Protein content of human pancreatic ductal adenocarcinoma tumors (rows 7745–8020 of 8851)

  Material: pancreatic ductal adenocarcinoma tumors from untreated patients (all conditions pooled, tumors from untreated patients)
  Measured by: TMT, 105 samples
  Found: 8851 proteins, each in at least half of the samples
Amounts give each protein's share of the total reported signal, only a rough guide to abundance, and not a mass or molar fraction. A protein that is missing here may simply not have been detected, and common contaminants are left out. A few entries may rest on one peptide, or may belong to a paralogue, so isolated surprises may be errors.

Symbol	Protein name	Share (ppm)	Detected in
TNN	Tenascin-N	3.1	82/105
ARLN	Sarcoplasmic/endoplasmic reticulum calcium ATPase regulator ARLN	3.1	77/105
GEMIN6	Gem-associated protein 6	3.1	76/105
USP33	Ubiquitin carboxyl-terminal hydrolase 33	3.1	90/105
NPY	Pro-neuropeptide Y	3.1	80/105
MSI1	RNA-binding protein Musashi homolog 1	3.1	94/105
SH2B1	SH2B adapter protein 1	3.1	95/105
IGF2BP1	Insulin-like growth factor 2 mRNA-binding protein 1	3.1	69/105
TBC1D20	TBC1 domain family member 20	3.1	85/105
LRIF1	Ligand-dependent nuclear receptor-interacting factor 1	3.1	105/105
PCGF5	Polycomb group RING finger protein 5	3.1	93/105
XPR1	Solute carrier family 53 member 1	3.1	89/105
SIAH1	E3 ubiquitin-protein ligase SIAH1	3.1	89/105
MGAM2	Probable maltase-glucoamylase 2	3.1	82/105
TMEM167A	Protein kish-A	3.1	73/105
APBA1	Amyloid-beta A4 precursor protein-binding family A member 1	3.1	68/105
ENSG00000168631		3.1	68/105
AMBRA1	Activating molecule in BECN1-regulated autophagy protein 1	3.1	72/105
DYNC2LI1	Cytoplasmic dynein 2 light intermediate chain 1	3.1	71/105
NOMO3	BOS complex subunit NOMO3	3.1	57/105
RIT1	GTP-binding protein Rit1	3.1	78/105
BICD1	Protein bicaudal D homolog 1	3.1	93/105
NAPB	Beta-soluble NSF attachment protein	3.1	86/105
MGAT3	Beta-1,4-mannosyl-glycoprotein 4-beta-N-acetylglucosaminyltransferase	3.1	105/105
FAT4	Protocadherin Fat 4	3.1	97/105
ZFYVE9	Zinc finger FYVE domain-containing protein 9	3	82/105
IGHV1-58	Immunoglobulin heavy variable 1-58	3	81/105
XXYLT1	Xyloside xylosyltransferase 1	3	96/105
DSCAML1	Cell adhesion molecule DSCAML1	3	66/105
FLI1	Friend leukemia integration 1 transcription factor	3	85/105
AFF1	AF4/FMR2 family member 1	3	100/105
GAD2	Glutamate decarboxylase 2	3	76/105
FBXW5	F-box/WD repeat-containing protein 5	3	80/105
STK11	Serine/threonine-protein kinase STK11	3	94/105
PBX1	Pre-B-cell leukemia transcription factor 1	3	102/105
ZYG11B	Protein zyg-11 homolog B	3	105/105
FOXA2	Hepatocyte nuclear factor 3-beta	3	79/105
CEP68	Centrosomal protein of 68 kDa	3	96/105
SNAP91	Clathrin coat assembly protein AP180	3	75/105
TFDP1	Transcription factor Dp-1	3	92/105
SLC39A4	Zinc transporter ZIP4	3	64/105
FOXP4	Forkhead box protein P4	3	63/105
ABHD17C	Alpha/beta hydrolase domain-containing protein 17C	3	102/105
CELSR1	Cadherin EGF LAG seven-pass G-type receptor 1	3	100/105
CENPE	Centromere-associated protein E	3	61/105
WNT5A	Protein Wnt-5a	3	79/105
EEIG2	EEIG family member 2	3	102/105
TMPPE	Transmembrane protein with metallophosphoesterase domain	3	55/105
HSPBAP1	HSPB1-associated protein 1	3	76/105
ZNF723	Zinc finger protein 723	3	55/105
MAPKBP1	Mitogen-activated protein kinase-binding protein 1	3	95/105
KIFC1	Kinesin-like protein KIFC1	3	65/105
POP4	Ribonuclease P protein subunit p29	3	93/105
FBXO21	F-box only protein 21	3	83/105
GEMIN2	Gem-associated protein 2	3	85/105
PRODH	Proline dehydrogenase 1, mitochondrial	3	63/105
TIMM17B	Mitochondrial import inner membrane translocase subunit Tim17-B	3	86/105
TTPAL	Alpha-tocopherol transfer protein-like	3	100/105
NKAPD1	Uncharacterized protein NKAPD1	3	91/105
TMEM147	BOS complex subunit TMEM147	3	84/105
PDZRN3	E3 ubiquitin-protein ligase PDZRN3	3	91/105
TPX2	Targeting protein for Xklp2	2.9	79/105
KIF23	Kinesin-like protein KIF23	2.9	84/105
COX7A1	Cytochrome c oxidase subunit 7A1, mitochondrial	2.9	93/105
VSIG2	V-set and immunoglobulin domain-containing protein 2	2.9	86/105
ERN2	Serine/threonine-protein kinase/endoribonuclease IRE2	2.9	89/105
NCKAP5L	Nck-associated protein 5-like	2.9	91/105
TBC1D8	TBC1 domain family member 8	2.9	83/105
EDEM2	ER degradation-enhancing alpha-mannosidase-like protein 2	2.9	100/105
CLDN1	Claudin-1	2.9	75/105
ZNF740	Zinc finger protein 740	2.9	85/105
SMAD1	Mothers against decapentaplegic homolog 1	2.9	90/105
CDKL5	Cyclin-dependent kinase-like 5	2.9	67/105
PXDC1	PX domain-containing protein 1	2.9	64/105
TUBB4A	Tubulin beta-4A chain	2.9	96/105
ELF3	ETS-related transcription factor Elf-3	2.9	89/105
ERRFI1	ERBB receptor feedback inhibitor 1	2.9	82/105
CST6	Cystatin-M	2.9	77/105
DYNC1I1	Cytoplasmic dynein 1 intermediate chain 1	2.9	94/105
HEG1	Protein HEG homolog 1	2.9	80/105
ADH7	All-trans-retinol dehydrogenase [NAD(+)] ADH7	2.9	94/105
TRAF3	TNF receptor-associated factor 3	2.9	88/105
NME6	Nucleoside diphosphate kinase 6	2.9	94/105
TMPRSS2	Transmembrane protease serine 2	2.9	88/105
KANSL1	KAT8 regulatory NSL complex subunit 1	2.9	98/105
RBM4B	RNA-binding protein 4B	2.9	88/105
MRPL35	Large ribosomal subunit protein bL35m	2.9	73/105
HAUS7	HAUS augmin-like complex subunit 7	2.8	96/105
PTP4A1	Protein tyrosine phosphatase type IVA 1	2.8	85/105
PRKCE	Protein kinase C epsilon type	2.8	105/105
EPN3	Epsin-3	2.8	90/105
TBC1D9	TBC1 domain family member 9	2.8	74/105
HYDIN	Hydrocephalus-inducing protein homolog	2.8	71/105
GATAD1	GATA zinc finger domain-containing protein 1	2.8	84/105
CEP104	Centrosomal protein of 104 kDa	2.8	77/105
SLC9A7	Sodium/hydrogen exchanger 7	2.8	88/105
VAMP4	Vesicle-associated membrane protein 4	2.8	78/105
CKMT2	Creatine kinase S-type, mitochondrial	2.8	82/105
SLC35C1	GDP-fucose transporter 1	2.8	62/105
HSD3B7	3 beta-hydroxysteroid dehydrogenase type 7	2.8	66/105
THAP11	THAP domain-containing protein 11	2.8	100/105
GLT8D2	Glycosyltransferase 8 domain-containing protein 2	2.8	86/105
DUOXA2	Dual oxidase maturation factor 2	2.8	76/105
MIPOL1	Mirror-image polydactyly gene 1 protein	2.8	64/105
NR1D2	Nuclear receptor subfamily 1 group D member 2	2.8	92/105
ESYT3	Extended synaptotagmin-3	2.8	70/105
SLC20A2	Sodium-dependent phosphate transporter 2	2.8	76/105
HLA-DMB	HLA class II histocompatibility antigen, DM beta chain	2.8	96/105
MT-ND5	NADH-ubiquinone oxidoreductase chain 5	2.8	105/105
MRPL42	Large ribosomal subunit protein mL42	2.8	98/105
ALG8	Dolichyl pyrophosphate Glc1Man9GlcNAc2 alpha-1,3-glucosyltransferase	2.8	76/105
KLF13	Krueppel-like factor 13	2.8	80/105
TMEM222	Transmembrane protein 222	2.8	93/105
CWC25	Pre-mRNA-splicing factor CWC25 homolog	2.8	79/105
MMP3	Stromelysin-1	2.8	83/105
DNASE1L1	Deoxyribonuclease-1-like 1	2.8	93/105
B3GNT2	N-acetyllactosaminide beta-1,3-N-acetylglucosaminyltransferase 2	2.8	85/105
MZT2B	Mitotic-spindle organizing protein 2B	2.8	60/105
UGT8	2-hydroxyacylsphingosine 1-beta-galactosyltransferase	2.8	95/105
C2orf76	UPF0538 protein C2orf76	2.8	92/105
VLDLR	Very low-density lipoprotein receptor	2.8	95/105
RP9	Retinitis pigmentosa 9 protein	2.8	74/105
CCNL1	Cyclin-L1	2.8	70/105
GTPBP2	GTP-binding protein 2	2.7	105/105
DCAF16	DDB1- and CUL4-associated factor 16	2.7	67/105
UGT1A6	UDP-glucuronosyltransferase 1A6	2.7	62/105
UBE2E2	Ubiquitin-conjugating enzyme E2 E2	2.7	84/105
LATS1	Serine/threonine-protein kinase LATS1	2.7	71/105
ABCA6	ATP-binding cassette sub-family A member 6	2.7	90/105
FAM193A	Protein FAM193A	2.7	71/105
CAMK2B	Calcium/calmodulin-dependent protein kinase type II subunit beta	2.7	101/105
STARD3	StAR-related lipid transfer protein 3	2.7	70/105
FAM117B	Protein FAM117B	2.7	94/105
MRPS14	Small ribosomal subunit protein uS14m	2.7	97/105
ST7	Suppressor of tumorigenicity 7 protein	2.7	91/105
SRSF6	Serine/arginine-rich splicing factor 6	2.7	70/105
RGCC	Regulator of cell cycle RGCC	2.7	80/105
STON2	Stonin-2	2.7	84/105
KIRREL1	Kin of IRRE-like protein 1	2.7	93/105
CERS4	Ceramide synthase 4	2.7	81/105
SEC16B	Protein transport protein Sec16B	2.7	95/105
GFOD2	Glucose-fructose oxidoreductase domain-containing protein 2	2.7	80/105
LILRB5	Leukocyte immunoglobulin-like receptor subfamily B member 5	2.7	97/105
ATP12A	Potassium-transporting ATPase alpha chain 2	2.7	61/105
FYN	Tyrosine-protein kinase Fyn	2.7	101/105
KLF3	Krueppel-like factor 3	2.7	75/105
MTARC1	Mitochondrial amidoxime-reducing component 1	2.7	97/105
RUBCN	Run domain Beclin-1-interacting and cysteine-rich domain-containing protein	2.7	97/105
RWDD2B	RWD domain-containing protein 2B	2.7	100/105
HACE1	E3 ubiquitin-protein ligase HACE1	2.7	75/105
USP22	Ubiquitin carboxyl-terminal hydrolase 22	2.7	83/105
TRANK1	TPR and ankyrin repeat-containing protein 1	2.6	93/105
TMEM223	Transmembrane protein 223	2.6	96/105
MED9	Mediator of RNA polymerase II transcription subunit 9	2.6	86/105
DTWD2	tRNA-uridine aminocarboxypropyltransferase 2	2.6	101/105
FBXL15	F-box/LRR-repeat protein 15	2.6	102/105
OGFOD3	2-oxoglutarate and iron-dependent oxygenase domain-containing protein 3	2.6	70/105
LACC1	Purine nucleoside phosphorylase LACC1	2.6	81/105
KRTCAP2	Dolichyl-diphosphooligosaccharide--protein glycosyltransferase subunit KCP2	2.6	105/105
DDR2	Discoidin domain-containing receptor 2	2.6	88/105
EBAG9	Receptor-binding cancer antigen expressed on SiSo cells	2.6	98/105
TRMT13	tRNA:m(4)X modification enzyme TRM13 homolog	2.6	89/105
POLK	DNA polymerase kappa	2.6	58/105
FGF1	Fibroblast growth factor 1	2.6	77/105
GRK5	G protein-coupled receptor kinase 5	2.6	95/105
PNPLA2	Patatin-like phospholipase domain-containing protein 2	2.6	101/105
TCL1A	T-cell leukemia/lymphoma protein 1A	2.6	76/105
UBE2F	NEDD8-conjugating enzyme UBE2F	2.6	95/105
ANOS1	Anosmin-1	2.6	82/105
RBPJL	Recombining binding protein suppressor of hairless-like protein	2.6	87/105
SMUG1	Single-strand selective monofunctional uracil DNA glycosylase	2.6	84/105
PCBP3	Poly(rC)-binding protein 3	2.6	100/105
TMEM63B	Mechanosensitive cation channel TMEM63B	2.6	71/105
STX10	Syntaxin-10	2.6	79/105
LRRC32	Transforming growth factor beta activator LRRC32	2.6	98/105
TIAM1	Rho guanine nucleotide exchange factor TIAM1	2.6	59/105
BOLA1	BolA-like protein 1	2.6	70/105
STK33	Serine/threonine-protein kinase 33	2.6	83/105
ENSG00000160818		2.6	71/105
OXLD1	Oxidoreductase-like domain-containing protein 1	2.6	67/105
HAUS6	HAUS augmin-like complex subunit 6	2.5	73/105
ACTR6	Actin-related protein 6	2.5	77/105
ATXN7L3	Ataxin-7-like protein 3	2.5	61/105
DERL3	Derlin-3	2.5	85/105
IGLV3-10	Immunoglobulin lambda variable 3-10	2.5	96/105
ZFAND5	AN1-type zinc finger protein 5	2.5	78/105
ALG14	UDP-N-acetylglucosamine transferase subunit ALG14	2.5	76/105
NAT14	Probable N-acetyltransferase 14	2.5	81/105
BCL9	B-cell CLL/lymphoma 9 protein	2.5	87/105
GNA15	Guanine nucleotide-binding protein subunit alpha-15	2.5	59/105
KIF7	Kinesin-like protein KIF7	2.5	75/105
ADRA2A	Alpha-2A adrenergic receptor	2.5	86/105
CRIM1	Cysteine-rich motor neuron 1 protein	2.5	82/105
TOR3A	Torsin-3A	2.5	88/105
NOS1AP	Carboxyl-terminal PDZ ligand of neuronal nitric oxide synthase protein	2.5	80/105
KTI12	Protein KTI12 homolog	2.5	82/105
TSEN54	tRNA-splicing endonuclease subunit Sen54	2.5	95/105
TMCC1	Transmembrane and coiled-coil domains protein 1	2.5	64/105
CNTROB	Centrobin	2.5	85/105
KAT14	Cysteine-rich protein 2-binding protein	2.5	78/105
ZNF608	Zinc finger protein 608	2.5	54/105
COCH	Cochlin	2.5	85/105
SOS2	Son of sevenless homolog 2	2.5	89/105
GZMH	Granzyme H	2.5	87/105
CA8	Carbonic anhydrase-related protein	2.5	88/105
TAF11	Transcription initiation factor TFIID subunit 11	2.5	55/105
ZNF516	Zinc finger protein 516	2.5	71/105
ZNF644	Zinc finger protein 644	2.5	78/105
MAP3K11	Mitogen-activated protein kinase kinase kinase 11	2.5	55/105
SLC16A10	Monocarboxylate transporter 10	2.5	87/105
DSG3	Desmoglein-3	2.5	65/105
HNF4A	Hepatocyte nuclear factor 4-alpha	2.5	90/105
CCDC82	Coiled-coil domain-containing protein 82	2.5	78/105
FOLR1	Folate receptor alpha	2.5	69/105
DAPP1	Dual adapter for phosphotyrosine and 3-phosphotyrosine and 3-phosphoinositide	2.4	80/105
SMPX	Small muscular protein	2.4	54/105
CCDC85C	Coiled-coil domain-containing protein 85C	2.4	70/105
NUDT8	Mitochondrial coenzyme A diphosphatase NUDT8	2.4	78/105
GEMIN7	Gem-associated protein 7	2.4	70/105
SELENON	Selenoprotein N	2.4	69/105
JOSD2	Josephin-2	2.4	62/105
IDS	Iduronate 2-sulfatase	2.4	105/105
IGHV3-23	Immunoglobulin heavy variable 3-23	2.4	93/105
PLSCR4	Phospholipid scramblase 4	2.4	78/105
CAPN9	Calpain-9	2.4	78/105
ATG101	Autophagy-related protein 101	2.4	84/105
DAZAP2	DAZ-associated protein 2	2.4	82/105
SFXN4	Sideroflexin-4	2.4	87/105
KCNJ5	G protein-activated inward rectifier potassium channel 4	2.4	99/105
HEXD	Hexosaminidase D	2.4	71/105
S100G	Protein S100-G	2.4	69/105
ACE2	Angiotensin-converting enzyme 2	2.4	70/105
TAF3	Transcription initiation factor TFIID subunit 3	2.4	90/105
GRP	Gastrin-releasing peptide	2.4	82/105
CORO7	Coronin-7	2.4	101/105
OR4P4	Olfactory receptor 4P4	2.4	80/105
RUNX2	Runt-related transcription factor 2	2.4	77/105
TRAF4	TNF receptor-associated factor 4	2.4	89/105
FOS	Protein c-Fos	2.4	61/105
GJB1	Gap junction beta-1 protein	2.4	79/105
RFXANK	DNA-binding protein RFXANK	2.4	90/105
BLOC1S6	Biogenesis of lysosome-related organelles complex 1 subunit 6	2.4	91/105
ALS2	Alsin	2.4	91/105
ENTPD4	Ectonucleoside triphosphate diphosphohydrolase 4	2.4	72/105
EIF2AK3	Eukaryotic translation initiation factor 2-alpha kinase 3	2.4	92/105
LENG1	Leukocyte receptor cluster member 1	2.4	67/105
RASSF4	Ras association domain-containing protein 4	2.4	75/105
LIN54	Protein lin-54 homolog	2.4	83/105
FAR1	Fatty acyl-CoA reductase 1	2.3	69/105
NDUFA4L2	NADH dehydrogenase [ubiquinone] 1 alpha subcomplex subunit 4-like 2	2.3	67/105
SDHAF2	Succinate dehydrogenase assembly factor 2, mitochondrial	2.3	96/105
TSEN15	tRNA-splicing endonuclease subunit Sen15	2.3	92/105
BBS9	Protein PTHB1	2.3	88/105
PDCD2L	Programmed cell death protein 2-like	2.3	83/105
MAP4K1	Mitogen-activated protein kinase kinase kinase kinase 1	2.3	91/105
FZR1	Fizzy-related protein homolog	2.3	75/105
SDHAF4	Succinate dehydrogenase assembly factor 4, mitochondrial	2.3	69/105
MAML2	Mastermind-like protein 2	2.3	78/105
KIF2C	Kinesin-like protein KIF2C	2.3	75/105
TNFRSF1A	Tumor necrosis factor receptor superfamily member 1A	2.3	77/105
FOLH1	Glutamate carboxypeptidase 2	2.3	81/105
EPHA3	Ephrin type-A receptor 3	2.3	60/105
ATF1	Cyclic AMP-dependent transcription factor ATF-1	2.3	83/105
ANKRD52	Serine/threonine-protein phosphatase 6 regulatory ankyrin repeat subunit C	2.3	93/105
PLD2	Phospholipase D2	2.3	89/105
RNF167	E3 ubiquitin-protein ligase RNF167	2.3	81/105
PTPRN	Receptor-type tyrosine-protein phosphatase-like N	2.3	76/105
HOMER1	Homer protein homolog 1	2.3	82/105
SLC12A6	Solute carrier family 12 member 6	2.3	68/105
FAM133B	Protein FAM133B	2.3	57/105
RSL24D1	Probable ribosome biogenesis protein RLP24	2.3	70/105
CEBPZOS	Protein CEBPZOS	2.3	61/105
ANKS4B	Ankyrin repeat and SAM domain-containing protein 4B	2.3	75/105
ALKBH8	tRNA (carboxymethyluridine(34)-5-O)-methyltransferase ALKBH8	2.3	95/105
PWWP2A	PWWP domain-containing protein 2A	2.3	83/105
ZDHHC7	Palmitoyltransferase ZDHHC7	2.2	73/105